# C3UMV2 – EWSR1/NFATC2 fusion protein, Homo sapiens

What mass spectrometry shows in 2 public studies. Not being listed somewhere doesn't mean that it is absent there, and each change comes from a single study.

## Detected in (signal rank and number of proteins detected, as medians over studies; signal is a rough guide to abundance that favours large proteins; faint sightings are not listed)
SEM cells  no. 3800 of 8100 (1 study)
RKO cells  no. 3700 of 7400 (1 study)
GAMG cells  no. 4000 of 7400 (1 study)
HaCaT cells  no. 4400 of 8400 (1 study)
PC-3 cells  no. 4400 of 7500 (1 study)
U-87 MG cells  no. 4500 of 7400 (1 study)